Title: Drosophila melanogaster l(3)mbn (Protein lethal(3)malignant blood neoplasm 1) [P52302]

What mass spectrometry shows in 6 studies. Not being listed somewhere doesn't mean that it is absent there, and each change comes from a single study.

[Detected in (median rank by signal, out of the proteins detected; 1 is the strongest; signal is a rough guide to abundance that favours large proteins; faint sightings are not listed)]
* larva [no. 880 of 5100 (2 studies, 410 to 1300)]
* female reproductive tract [no. 540 of 1700 (1 study)]
* prepupa [no. 1400 of 6900 (1 study)]
* head [no. 1800 of 5800 (2 studies, 1100 to 2600)]

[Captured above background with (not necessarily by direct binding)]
* anti-HA pull-downs from body-wall carcass of third-instar Drosophila melanogaster larvae expressing the transgene in muscle (Mef2-GAL4); HA-LUBEL 1-872 pull-down vs LacZ control: 7.3x (n=2)